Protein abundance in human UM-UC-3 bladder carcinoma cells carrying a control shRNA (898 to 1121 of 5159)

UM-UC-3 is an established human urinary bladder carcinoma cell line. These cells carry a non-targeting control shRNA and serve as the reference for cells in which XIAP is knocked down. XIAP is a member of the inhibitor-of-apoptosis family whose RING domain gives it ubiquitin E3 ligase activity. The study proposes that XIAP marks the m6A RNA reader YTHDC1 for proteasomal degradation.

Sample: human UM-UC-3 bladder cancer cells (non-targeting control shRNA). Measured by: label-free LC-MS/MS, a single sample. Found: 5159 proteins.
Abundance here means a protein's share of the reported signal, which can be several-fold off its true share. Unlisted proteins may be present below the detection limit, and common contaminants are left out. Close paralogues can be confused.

| gene | amount (%) |
| --- | --- |
| VCPIP1 | 0.018 |
| ATXN2L | 0.018 |
| TOMM70 | 0.018 |
| ACTR1A | 0.018 |
| ACOT7 | 0.018 |
| MAT2B | 0.018 |
| SUPT5H | 0.018 |
| RPS24 | 0.018 |
| NOL10 | 0.018 |
| ATP5F1D | 0.018 |
| ATP5PB | 0.018 |
| PBK | 0.018 |
| NUDT21 | 0.018 |
| SARNP | 0.018 |
| PFDN1 | 0.018 |
| NAP1L4 | 0.018 |
| XPNPEP1 | 0.018 |
| RAB1B | 0.018 |
| SLC3A2 | 0.018 |
| UBE2D3 | 0.018 |
| ASCC3 | 0.018 |
| RPL21 | 0.018 |
| SRP72 | 0.018 |
| AP1M1 | 0.018 |
| USP39 | 0.018 |
| POR | 0.018 |
| GNL3 | 0.018 |
| POLD1 | 0.017 |
| UQCRH | 0.017 |
| FAM50A | 0.017 |
| NRDC | 0.017 |
| NOMO2 | 0.017 |
| PPM1G | 0.017 |
| DHCR7 | 0.017 |
| CLTA | 0.017 |
| MTHFD1L | 0.017 |
| TRMT112 | 0.017 |
| SNX3 | 0.017 |
| SNRNP40 | 0.017 |
| NBN | 0.017 |
| EPHA2 | 0.017 |
| EIF4H | 0.017 |
| MTDH | 0.017 |
| TMEM43 | 0.017 |
| UQCRFS1 | 0.017 |
| DDX19A | 0.017 |
| RBM39 | 0.017 |
| FARSA | 0.017 |
| TRIM25 | 0.017 |
| POLA1 | 0.017 |
| ACADM | 0.017 |
| DDX18 | 0.017 |
| YBX3 | 0.017 |
| SFXN3 | 0.017 |
| AHCTF1 | 0.017 |
| TOMM22 | 0.017 |
| AIFM1 | 0.017 |
| HNRNPDL | 0.017 |
| CDC5L | 0.017 |
| RRP9 | 0.017 |
| PFDN2 | 0.017 |
| MT2A | 0.017 |
| DYNC1LI1 | 0.017 |
| TES | 0.017 |
| RRS1 | 0.017 |
| ATAD2 | 0.017 |
| AP3B1 | 0.017 |
| ECPAS | 0.017 |
| FKBP10 | 0.017 |
| COPS2 | 0.017 |
| PSMD14 | 0.017 |
| USO1 | 0.017 |
| SQSTM1 | 0.017 |
| PAK1IP1 | 0.017 |
| TMX1 | 0.017 |
| ARPC4 | 0.016 |
| MAPK1 | 0.016 |
| EWSR1 | 0.016 |
| ATXN10 | 0.016 |
| EMD | 0.016 |
| ACO1 | 0.016 |
| DDT | 0.016 |
| IGF2R | 0.016 |
| UBR5 | 0.016 |
| RBM3 | 0.016 |
| RBM28 | 0.016 |
| MMS22L | 0.016 |
| MRPL37 | 0.016 |
| PNPT1 | 0.016 |
| KHDRBS1 | 0.016 |
| PPP2R2A | 0.016 |
| GPS1 | 0.016 |
| OPA1 | 0.016 |
| GBE1 | 0.016 |
| PSMB7 | 0.016 |
| TIMM44 | 0.016 |
| UBXN1 | 0.016 |
| FHOD1 | 0.016 |
| TM9SF3 | 0.016 |
| SF1 | 0.016 |
| NNMT | 0.016 |
| SLC25A11 | 0.016 |
| CAP2 | 0.016 |
| CARS1 | 0.016 |
| PLRG1 | 0.016 |
| VRK1 | 0.016 |
| CTSD | 0.016 |
| ARF3 | 0.016 |
| RPS28 | 0.016 |
| ESYT1 | 0.016 |
| PSMB1 | 0.016 |
| GBF1 | 0.016 |
| SLC25A24 | 0.016 |
| AIMP2 | 0.015 |
| MT-CO2 | 0.015 |
| ARF4 | 0.015 |
| CIP2A | 0.015 |
| RRM2 | 0.015 |
| MOV10 | 0.015 |
| SH3GL1 | 0.015 |
| LASP1 | 0.015 |
| CUL2 | 0.015 |
| PRRC2A | 0.015 |
| BSG | 0.015 |
| NHP2 | 0.015 |
| GSR | 0.015 |
| PDCD6 | 0.015 |
| TSR1 | 0.015 |
| WDR36 | 0.015 |
| SORD | 0.015 |
| EIF1AX | 0.015 |
| RBIS | 0.015 |
| NKRF | 0.015 |
| TPD52L2 | 0.015 |
| NUP160 | 0.015 |
| DRG2 | 0.015 |
| MTA2 | 0.015 |
| DBI | 0.015 |
| CCNB2 | 0.015 |
| SAMM50 | 0.015 |
| POGLUT3 | 0.015 |
| FHL2 | 0.015 |
| NUP43 | 0.015 |
| SEC31A | 0.015 |
| KPNA4 | 0.015 |
| BAZ1B | 0.015 |
| RFC2 | 0.015 |
| SEPTIN11 | 0.015 |
| NIBAN2 | 0.015 |
| SLC1A5 | 0.015 |
| SQOR | 0.015 |
| BAG6 | 0.015 |
| STAT1 | 0.015 |
| PPP6R3 | 0.015 |
| TIAL1 | 0.014 |
| PALLD | 0.014 |
| NCEH1 | 0.014 |
| CCT6B | 0.014 |
| LETM1 | 0.014 |
| POLR2B | 0.014 |
| AKR1A1 | 0.014 |
| NUP153 | 0.014 |
| MCMBP | 0.014 |
| ALDH1B1 | 0.014 |
| AMPD2 | 0.014 |
| EMC1 | 0.014 |
| UBE2I | 0.014 |
| HECTD1 | 0.014 |
| FTSJ3 | 0.014 |
| SCFD1 | 0.014 |
| CLPX | 0.014 |
| DTYMK | 0.014 |
| USP15 | 0.014 |
| CPSF7 | 0.014 |
| TPM1 | 0.014 |
| RPF2 | 0.014 |
| SOD2 | 0.014 |
| SLK | 0.014 |
| ECHS1 | 0.014 |
| SRSF5 | 0.014 |
| NDUFAF4 | 0.014 |
| THOP1 | 0.014 |
| HM13 | 0.014 |
| CMPK1 | 0.014 |
| ITGA3 | 0.014 |
| SEC24C | 0.014 |
| CCAR1 | 0.014 |
| PTK2 | 0.014 |
| GRPEL1 | 0.014 |
| PSMD8 | 0.014 |
| GMFB | 0.014 |
| SFXN1 | 0.014 |
| RAB18 | 0.014 |
| MMS19 | 0.014 |
| PELP1 | 0.014 |
| SACM1L | 0.014 |
| TXLNA | 0.014 |
| TMX2 | 0.014 |
| POLR1F | 0.014 |
| NIP7 | 0.014 |
| GNB1 | 0.014 |
| RAC1 | 0.014 |
| PREP | 0.014 |
| CAT | 0.014 |
| NFKB2 | 0.014 |
| ACTR2 | 0.014 |
| WDR12 | 0.014 |
| CSNK1A1 | 0.014 |
| SCD | 0.014 |
| RIC8A | 0.014 |
| MRPL12 | 0.014 |
| PPP5C | 0.014 |
| SGTA | 0.014 |
| ADSS2 | 0.014 |
| PEPD | 0.014 |
| PGAM5 | 0.014 |
| SUPT6H | 0.014 |
| TPX2 | 0.014 |
| CDC20 | 0.014 |
| SEC61B | 0.014 |
| TUBG1 | 0.014 |
| GTF2F2 | 0.014 |
| CBX3 | 0.014 |
| CCAR2 | 0.014 |